# SNAP (Soluble NSF Attachment Protein) homolog (snap-1) in Caenorhabditis elegans [Q18921]

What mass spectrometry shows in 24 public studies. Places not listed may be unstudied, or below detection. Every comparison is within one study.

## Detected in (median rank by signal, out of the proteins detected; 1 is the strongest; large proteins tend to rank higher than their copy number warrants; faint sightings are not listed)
- dauer larva: no. 800 of 3100 (1 study)
- embryo: no. 700 of 1900 (1 study)
- whole animal: no. 1200 of 5000 (3 studies, 1000 to 1600)
- whole organism: no. 1200 of 4100 (6 studies, 820 to 2100)
- whole body: no. 1300 of 4900 (6 studies, 790 to 1700)
- larva: no. 1100 of 3300 (1 study)
- young adult: no. 1100 of 3000 (4 studies, 710 to 2300)
- intestine: no. 1300 of 2100 (1 study)
- adult worm: no. 1300 of 2100 (1 study)
- gonad: no. 1800 of 2700 (1 study)

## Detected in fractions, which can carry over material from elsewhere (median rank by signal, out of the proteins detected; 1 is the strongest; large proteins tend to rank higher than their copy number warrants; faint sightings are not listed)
- whole-animal lysate, soluble fraction: no. 1200 of 4000 (1 study)

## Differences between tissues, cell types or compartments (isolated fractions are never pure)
- Caenorhabditis elegans; gonad vs intestine, single-worm tissue: 2.6× lower (n=6)